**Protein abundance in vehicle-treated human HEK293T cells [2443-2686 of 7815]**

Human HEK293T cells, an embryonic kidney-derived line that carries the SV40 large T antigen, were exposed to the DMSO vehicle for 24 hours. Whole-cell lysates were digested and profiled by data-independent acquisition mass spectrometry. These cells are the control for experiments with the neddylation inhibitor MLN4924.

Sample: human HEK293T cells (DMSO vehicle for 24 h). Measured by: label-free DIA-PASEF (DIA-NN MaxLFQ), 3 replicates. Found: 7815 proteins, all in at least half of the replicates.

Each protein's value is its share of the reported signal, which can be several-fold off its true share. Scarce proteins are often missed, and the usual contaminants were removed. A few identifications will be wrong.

Rank	Gene	Protein id	Protein	Abundance (ppm)
2443	PTGR3	Q8N4Q0	Prostaglandin reductase 3	78
2444	URB1	O60287	Nucleolar pre-ribosomal-associated protein 1	78
2445	DDX49	Q9Y6V7	Probable ATP-dependent RNA helicase DDX49	78
2446	NUMB	P49757	Protein numb homolog	78
2447	PARS2	Q7L3T8	Probable proline--tRNA ligase, mitochondrial	78
2448	DYNC1I2	Q13409	Cytoplasmic dynein 1 intermediate chain 2	78
2449	PPM1F	P49593	Protein phosphatase 1F	78
2450	PTK2	Q05397	Focal adhesion kinase 1	78
2451	VBP1	P61758	Prefoldin subunit 3	78
2452	NUDT2	P50583	Bis(5'-nucleosyl)-tetraphosphatase [asymmetrical]	78
2453	STRN	O43815	Striatin	78
2454	MYH14	Q7Z406	Myosin-14	78
2455	ALDH16A1	Q8IZ83	Aldehyde dehydrogenase family 16 member A1	78
2456	CDC16	Q13042	Cell division cycle protein 16 homolog	78
2457	TEX264	Q9Y6I9	Testis-expressed protein 264	78
2458	USP22	Q9UPT9	Ubiquitin carboxyl-terminal hydrolase 22	78
2459	WASF1	Q92558	Actin-binding protein WASF1	77
2460	PDF	Q9HBH1	Peptide deformylase, mitochondrial	77
2461	RLF	Q13129	Zinc finger protein Rlf	77
2462	RIDA	P52758	2-iminobutanoate/2-iminopropanoate deaminase	77
2463	SPC25	Q9HBM1	Kinetochore protein Spc25	77
2464	POLRMT	O00411	DNA-directed RNA polymerase, mitochondrial	77
2465	CENPV	Q7Z7K6	Centromere protein V	77
2466	RPP40	O75818	Ribonuclease P protein subunit p40	77
2467	TUBGCP4	Q9UGJ1	Gamma-tubulin complex component 4	77
2468	PPIC	P45877	Peptidyl-prolyl cis-trans isomerase C	77
2469	TP53RK	Q96S44	EKC/KEOPS complex subunit TP53RK	77
2470	CEP170	Q5SW79	Centrosomal protein of 170 kDa	77
2471	SEC24B	O95487	Protein transport protein Sec24B	77
2472	SNRPA	P09012	U1 small nuclear ribonucleoprotein A	77
2473	DDAH1	O94760	N(G),N(G)-dimethylarginine dimethylaminohydrolase 1	77
2474	LZTFL1	Q9NQ48	Leucine zipper transcription factor-like protein 1	77
2475	SCAMP1	O15126	Secretory carrier-associated membrane protein 1	77
2476	TJP2	Q9UDY2	Tight junction protein 2	76
2477	MTFP1	Q9UDX5	Mitochondrial fission process protein 1	76
2478	DUSP9	Q99956	Dual specificity protein phosphatase 9	76
2479	FAU	P62861	Ubiquitin-like FUBI-ribosomal protein eS30 fusion protein	76
2480	CHMP3	Q9Y3E7	Charged multivesicular body protein 3	76
2481	SLC39A14	Q15043	Metal cation symporter ZIP14	76
2482	INTS13	Q9NVM9	Integrator complex subunit 13	76
2483	PFDN5	Q99471	Prefoldin subunit 5	76
2484	ORC3	Q9UBD5	Origin recognition complex subunit 3	76
2485	KRT18	P05783	Keratin, type I cytoskeletal 18	76
2486	TMEM161A	Q9NX61	Transmembrane protein 161A	76
2487	LSM12	Q3MHD2	Protein LSM12	76
2488	CUTC	Q9NTM9	Copper homeostasis protein cutC homolog	76
2489	PAIP1	Q9H074	Polyadenylate-binding protein-interacting protein 1	76
2490	TRIM33	Q9UPN9	E3 ubiquitin-protein ligase TRIM33	76
2491	CDK9	P50750	Cyclin-dependent kinase 9	76
2492	ADD1	P35611	Alpha-adducin	76
2493	UTP6	Q9NYH9	U3 small nucleolar RNA-associated protein 6 homolog	76
2494	DAZAP1	Q96EP5	DAZ-associated protein 1	76
2495	SESN2	P58004	Sestrin-2	76
2496	YIPF5	Q969M3	Protein YIPF5	76
2497	MARS2	Q96GW9	Methionine--tRNA ligase, mitochondrial	76
2498	MTARC2	Q969Z3	Mitochondrial amidoxime reducing component 2	76
2499	ARMC1	Q9NVT9	Armadillo repeat-containing protein 1	76
2500	NFU1	Q9UMS0	NFU1 iron-sulfur cluster scaffold homolog, mitochondrial	75
2501	ADH5	P11766	Alcohol dehydrogenase class-3	75
2502	EPN1	Q9Y6I3	Epsin-1	75
2503	MMS19	Q96T76	MMS19 nucleotide excision repair protein homolog	75
2504	ARHGAP1	Q07960	Rho GTPase-activating protein 1	75
2505	RETSAT	Q6NUM9	All-trans-retinol 13,14-reductase	75
2506	TRAPPC10	P48553	Trafficking protein particle complex subunit 10	75
2507	VPS26B	Q4G0F5	Vacuolar protein sorting-associated protein 26B	75
2508	NDUFV2	P19404	NADH dehydrogenase [ubiquinone] flavoprotein 2, mitochondrial	75
2509	EGLN1	Q9GZT9	Egl nine homolog 1	75
2510	PICALM	Q13492	Phosphatidylinositol-binding clathrin assembly protein	75
2511	NSUN5	Q96P11	28S rRNA (cytosine-C(5))-methyltransferase	75
2512	PIP5K1A	Q99755	Phosphatidylinositol 4-phosphate 5-kinase type-1 alpha	75
2513	CAND2	O75155	Cullin-associated NEDD8-dissociated protein 2	75
2514	RIOK1	Q9BRS2	Serine/threonine-protein kinase RIO1	75
2515	SLC12A2	P55011	Solute carrier family 12 member 2	75
2516	PURB	Q96QR8	Transcriptional regulator protein Pur-beta	75
2517	IQGAP2	Q13576	Ras GTPase-activating-like protein IQGAP2	75
2518	DNAAF10	Q96MX6	Dynein axonemal assembly factor 10	75
2519	DNPEP	Q9ULA0	Aspartyl aminopeptidase	75
2520	PSME1	Q06323	Proteasome activator complex subunit 1	75
2521	ANAPC4	Q9UJX5	Anaphase-promoting complex subunit 4	75
2522	RNASEH2C	Q8TDP1	Ribonuclease H2 subunit C	75
2523	WDR11	Q9BZH6	WD repeat-containing protein 11	75
2524	MTOR	P42345	Serine/threonine-protein kinase mTOR	75
2525	DOCK7	Q96N67	Dedicator of cytokinesis protein 7	75
2526	GRB2	P62993	Growth factor receptor-bound protein 2	74
2527	SNX17	Q15036	Sorting nexin-17	74
2528	GLE1	Q53GS7	mRNA export factor GLE1	74
2529	WDR33	Q9C0J8	pre-mRNA 3' end processing protein WDR33	74
2530	RAF1	P04049	RAF proto-oncogene serine/threonine-protein kinase	74
2531	SLTM	Q9NWH9	SAFB-like transcription modulator	74
2532	SRSF4	Q08170	Serine/arginine-rich splicing factor 4	74
2533	TMEM41A	Q96HV5	Transmembrane protein 41A	74
2534	SPAG9	O60271	C-Jun-amino-terminal kinase-interacting protein 4	74
2535	GAMT	Q14353	Guanidinoacetate N-methyltransferase	74
2536	BRAT1	Q6PJG6	Integrator complex assembly factor BRAT1	74
2537	TXNDC9	O14530	Thioredoxin domain-containing protein 9	74
2538	HS2ST1	Q7LGA3	Heparan sulfate 2-O-sulfotransferase 1	74
2539	MON2	Q7Z3U7	Protein MON2 homolog	74
2540	SBF1	O95248	Myotubularin-related protein 5	74
2541	TMEM11	P17152	Transmembrane protein 11, mitochondrial	74
2542	HCCS	P53701	Holocytochrome c-type synthase	74
2543	NBAS	A2RRP1	NBAS subunit of NRZ tethering complex	74
2544	TRMT61A	Q96FX7	tRNA (adenine(58)-N(1))-methyltransferase catalytic subunit TRMT61A	74
2545	DDX28	Q9NUL7	Probable ATP-dependent RNA helicase DDX28	74
2546	ARFIP2	P53365	Arfaptin-2	74
2547	DCTN4	Q9UJW0	Dynactin subunit 4	74
2548	SMAP2	Q8WU79	Stromal membrane-associated protein 2	74
2549	SERPINB1	P30740	Leukocyte elastase inhibitor	73
2550	HMGB3	O15347	High mobility group protein B3	73
2551	DBNL	Q9UJU6	Drebrin-like protein	73
2552	STXBP4	Q6ZWJ1	Syntaxin-binding protein 4	73
2553	STARD3NL	O95772	STARD3 N-terminal-like protein	73
2554	SLC35B2	Q8TB61	Adenosine 3'-phospho 5'-phosphosulfate transporter 1	73
2555	SELENBP1	Q13228	Methanethiol oxidase	73
2556	SCYL2	Q6P3W7	SCY1-like protein 2	73
2557	LRBA	P50851	Lipopolysaccharide-responsive and beige-like anchor protein	73
2558	DPH1	Q9BZG8	2-(3-amino-3-carboxypropyl)histidine synthase subunit 1	73
2559	PTBP3	O95758	Polypyrimidine tract-binding protein 3	73
2560	RCN1	Q15293	Reticulocalbin-1	73
2561	EXOC1	Q9NV70	Exocyst complex component 1	73
2562	TTK	P33981	Dual specificity protein kinase TTK	73
2563	VRK3	Q8IV63	Serine/threonine-protein kinase VRK3	73
2564	GGA1	Q9UJY5	ADP-ribosylation factor-binding protein GGA1	73
2565	MLLT1	Q03111	Protein ENL	73
2566	PLCG1	P19174	1-phosphatidylinositol 4,5-bisphosphate phosphodiesterase gamma-1	73
2567	CTU2	Q2VPK5	Cytoplasmic tRNA 2-thiolation protein 2	73
2568	HLTF	Q14527	Helicase-like transcription factor	73
2569	NCK1	P16333	SH2/SH3 adapter protein NCK1	73
2570	CZIB	Q9NWV4	CXXC motif containing zinc binding protein	73
2571	CCAR1	Q8IX12	Cell division cycle and apoptosis regulator protein 1	73
2572	ZNF384	Q8TF68	Zinc finger protein 384	73
2573	TAMM41	Q96BW9	Phosphatidate cytidylyltransferase, mitochondrial	72
2574	DCAF16	Q9NXF7	DDB1- and CUL4-associated factor 16	72
2575	WDR70	Q9NW82	WD repeat-containing protein 70	72
2576	SLC4A7	Q9Y6M7	Sodium bicarbonate cotransporter 3	72
2577	EZH2	Q15910	Histone-lysine N-methyltransferase EZH2	72
2578	NDC1	Q9BTX1	Nucleoporin NDC1	72
2579	ARID3A	Q99856	AT-rich interactive domain-containing protein 3A	72
2580	TPMT	P51580	Thiopurine S-methyltransferase	72
2581	SRSF5	Q13243	Serine/arginine-rich splicing factor 5	72
2582	CUTA	O60888	Protein CutA	72
2583	VPS35L	Q7Z3J2	VPS35 endosomal protein-sorting factor-like	72
2584	SCYL1	Q96KG9	N-terminal kinase-like protein	72
2585	SUPT3H	O75486	Transcription initiation protein SPT3 homolog	72
2586	YIPF6	Q96EC8	Protein YIPF6	72
2587	IRAK1	P51617	Interleukin-1 receptor-associated kinase 1	72
2588	RBBP6	Q7Z6E9	E3 ubiquitin-protein ligase RBBP6	72
2589	CXADR	P78310	Coxsackievirus and adenovirus receptor	72
2590	ARMCX3	Q9UH62	Armadillo repeat-containing X-linked protein 3	72
2591	CIAO1	O76071	Probable cytosolic iron-sulfur protein assembly protein CIAO1	72
2592	PLS1	Q14651	Plastin-1	72
2593	TP53BP1	Q12888	TP53-binding protein 1	72
2594	ATP6V0A2	Q9Y487	V-type proton ATPase 116 kDa subunit a 2	72
2595	MCCC1	Q96RQ3	Methylcrotonoyl-CoA carboxylase subunit alpha, mitochondrial	71
2596	PRRC2C	Q9Y520	Protein PRRC2C	71
2597	PKP4	Q99569	Plakophilin-4	71
2598	SARM1	Q6SZW1	NAD(+) hydrolase SARM1	71
2599	PAG1	Q9NWQ8	Phosphoprotein associated with glycosphingolipid-enriched microdomains 1	71
2600	TRIM26	Q12899	Tripartite motif-containing protein 26	71
2601	AARSD1	Q9BTE6	Alanyl-tRNA editing protein Aarsd1	71
2602	PIGK	Q92643	GPI-anchor transamidase	71
2603	RHOT1	Q8IXI2	Mitochondrial Rho GTPase 1	71
2604	PHC2	Q8IXK0	Polyhomeotic-like protein 2	71
2605	EEFSEC	P57772	Selenocysteine-specific elongation factor	71
2606	SLC35A4	L0R6Q1	SLC35A4 upstream open reading frame protein	71
2607	CHID1	Q9BWS9	Chitinase domain-containing protein 1	71
2608	SAR1B	Q9Y6B6	Small COPII coat GTPase SAR1B	71
2609	CEP43	O95684	Centrosomal protein 43	71
2610	NUDCD3	Q8IVD9	NudC domain-containing protein 3	71
2611	MEAK7	Q6P9B6	MTOR-associated protein MEAK7	71
2612	UBE3C	Q15386	Ubiquitin-protein ligase E3C	71
2613	NDUFAF1	Q9Y375	Complex I intermediate-associated protein 30, mitochondrial	71
2614	SATB2	Q9UPW6	DNA-binding protein SATB2	71
2615	ARFGAP3	Q9NP61	ADP-ribosylation factor GTPase-activating protein 3	71
2616	TMEM214	Q6NUQ4	Transmembrane protein 214	71
2617	HNRNPLL	Q8WVV9	Heterogeneous nuclear ribonucleoprotein L-like	71
2618	ATP6AP1	Q15904	V-type proton ATPase subunit S1	71
2619	NAGK	Q9UJ70	N-acetyl-D-glucosamine kinase	71
2620	DYNC2H1	Q8NCM8	Cytoplasmic dynein 2 heavy chain 1	71
2621	NPC1	O15118	NPC intracellular cholesterol transporter 1	71
2622	PRKCI	P41743	Protein kinase C iota type	71
2623	TNKS1BP1	Q9C0C2	182 kDa tankyrase-1-binding protein	71
2624	ALG2	Q9H553	Alpha-1,3/1,6-mannosyltransferase ALG2	71
2625	GNB1L	Q9BYB4	Guanine nucleotide-binding protein subunit beta-like protein 1	71
2626	NCBP3	Q53F19	Nuclear cap-binding protein subunit 3	70
2627	ROCK2	O75116	Rho-associated protein kinase 2	70
2628	ORC5	O43913	Origin recognition complex subunit 5	70
2629	GBF1	Q92538	Golgi-specific brefeldin A-resistance guanine nucleotide exchange factor 1	70
2630	GPR89A/GPR89B	B7ZAQ6	Golgi pH regulator A	70
2631	CARHSP1	Q9Y2V2	Calcium-regulated heat-stable protein 1	70
2632	AAMDC	Q9H7C9	Mth938 domain-containing protein	70
2633	ZBTB10	Q96DT7	Zinc finger and BTB domain-containing protein 10	70
2634	RSBN1L	Q6PCB5	Lysine-specific demethylase RSBN1L	70
2635	QPCTL	Q9NXS2	Glutaminyl-peptide cyclotransferase-like protein	70
2636	ZCCHC3	Q9NUD5	Zinc finger CCHC domain-containing protein 3	70
2637	ARHGAP5	Q13017	Rho GTPase-activating protein 5	70
2638	NR2F2	P24468	COUP transcription factor 2	70
2639	SRI	P30626	Sorcin	70
2640	AKAP12	Q02952	A-kinase anchor protein 12	70
2641	CHCHD3	Q9NX63	MICOS complex subunit MIC19	70
2642	PARP2	Q9UGN5	Poly [ADP-ribose] polymerase 2	70
2643	COG1	Q8WTW3	Conserved oligomeric Golgi complex subunit 1	70
2644	BAIAP2	Q9UQB8	BAR/IMD domain-containing adapter protein 2	70
2645	NOP9	Q86U38	Nucleolar protein 9	70
2646	DPYSL4	O14531	Dihydropyrimidinase-related protein 4	70
2647	PSMD9	O00233	26S proteasome non-ATPase regulatory subunit 9	70
2648	TPD52	P55327	Tumor protein D52	70
2649	DCP1A	Q9NPI6	mRNA-decapping enzyme 1A	69
2650	OXA1L	Q15070	Mitochondrial inner membrane protein OXA1L	69
2651	UBE2Z	Q9H832	Ubiquitin-conjugating enzyme E2 Z	69
2652	NPLOC4	Q8TAT6	Nuclear protein localization protein 4 homolog	69
2653	GMPPA	Q96IJ6	Mannose-1-phosphate guanylyltransferase regulatory subunit alpha	69
2654	TRRAP	Q9Y4A5	Transformation/transcription domain-associated protein	69
2655	SGSH	P51688	N-sulphoglucosamine sulphohydrolase	69
2656	STAM2	O75886	Signal transducing adapter molecule 2	69
2657	TMEM126A	Q9H061	Transmembrane protein 126A	69
2658	ANKRD17	O75179	Ankyrin repeat domain-containing protein 17	69
2659	TRIM25	Q14258	E3 ubiquitin/ISG15 ligase TRIM25	69
2660	PURA	Q00577	Transcriptional activator protein Pur-alpha	69
2661	POLR1F	Q3B726	DNA-directed RNA polymerase I subunit RPA43	69
2662	VAPA	Q9P0L0	Vesicle-associated membrane protein-associated protein A	69
2663	ATP13A3	Q9H7F0	Polyamine-transporting ATPase 13A3	69
2664	LLGL1	Q15334	Lethal(2) giant larvae protein homolog 1	69
2665	NAA10	P41227	N-alpha-acetyltransferase 10	69
2666	LEO1	Q8WVC0	RNA polymerase-associated protein LEO1	69
2667	SCAF11	Q99590	Protein SCAF11	69
2668	SLC25A20	O43772	Mitochondrial carnitine/acylcarnitine carrier protein	69
2669	CFAP298	P57076	Cilia- and flagella-associated protein 298	69
2670	NDUFB3	O43676	NADH dehydrogenase [ubiquinone] 1 beta subcomplex subunit 3	69
2671	GLDC	P23378	Glycine dehydrogenase (decarboxylating), mitochondrial	69
2672	AAR2	Q9Y312	Protein AAR2 homolog	69
2673	FUCA1	P04066	Tissue alpha-L-fucosidase	69
2674	TRAM1	Q15629	Translocating chain-associated membrane protein 1	69
2675	PDHX	O00330	Pyruvate dehydrogenase protein X component, mitochondrial	68
2676	NAA50	Q9GZZ1	N-alpha-acetyltransferase 50	68
2677	SIRT5	Q9NXA8	NAD-dependent protein deacylase sirtuin-5, mitochondrial	68
2678	PKN1	Q16512	Serine/threonine-protein kinase N1	68
2679	HTT	P42858	Huntingtin	68
2680	ACY1	Q03154	Aminoacylase-1	68
2681	ELP2	Q6IA86	Elongator complex protein 2	68
2682	TFIP11	Q9UBB9	Tuftelin-interacting protein 11	68
2683	CARS2	Q9HA77	Probable cysteine--tRNA ligase, mitochondrial	68
2684	PDIA5	Q14554	Protein disulfide-isomerase A5	68
2685	RPRD2	Q5VT52	Regulation of nuclear pre-mRNA domain-containing protein 2	68
2686	GCFC2	P16383	Intron Large complex component GCFC2	68